Drosophila melanogaster 6-phosphogluconate dehydrogenase, decarboxylating (Pgd)

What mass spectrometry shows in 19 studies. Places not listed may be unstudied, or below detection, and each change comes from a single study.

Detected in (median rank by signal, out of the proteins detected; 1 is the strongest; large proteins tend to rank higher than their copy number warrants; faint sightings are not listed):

• larva: #97 of 5100 (2 studies, 46 to 150)
• prepupa: #160 of 6900 (1 study)
• S2R+ cells: #150 of 4200 (1 study)
• head: #380 of 4600 (4 studies, 220 to 530)
• whole body: #420 of 3100 (3 studies, 330 to 500)
• midgut: #360 of 1400 (3 studies, 180 to 400)
• S2 cells (Drosophila melanogaster with Cricket paralysis virus): #360 of 1400 (1 study)
• S2 cells: #370 of 1400 (1 study)
• testis: #880 of 5700 (1 study)
• embryo: #510 of 1600 (1 study)
• flight muscle: #680 of 2200 (1 study)
• male accessory gland: #760 of 1500 (1 study)
• female reproductive tract: #880 of 1700 (1 study)

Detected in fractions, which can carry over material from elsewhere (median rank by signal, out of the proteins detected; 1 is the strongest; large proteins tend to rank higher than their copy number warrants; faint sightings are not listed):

• L2-4 cells, cytoplasm: #96 of 3300 (1 study)
• L2-4 cells, membranes: #150 of 3900 (1 study)
• L2-4 cells, chromatin: #160 of 3400 (1 study)
• L2-4 cells, soluble nuclear extract: #220 of 3800 (1 study)
• L2-4 cells, final pellet: #480 of 3300 (1 study)

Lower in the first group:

• fat body of third instar Drosophila melanogaster larvae | POLγ exonuclease-deficient mtDNA mutator vs tamas wild-type control | 2.1-fold (n=4)
• whole third instar Drosophila melanogaster larvae | POLγ exonuclease-deficient mtDNA mutator vs tamas wild-type control | 1.8-fold (n=4)

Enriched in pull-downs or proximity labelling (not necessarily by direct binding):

• immunoprecipitates from synaptosome preparations of adult Drosophila melanogaster heads | anti-BRP immunoprecipitation vs IgG control | 9.7-fold (n=4)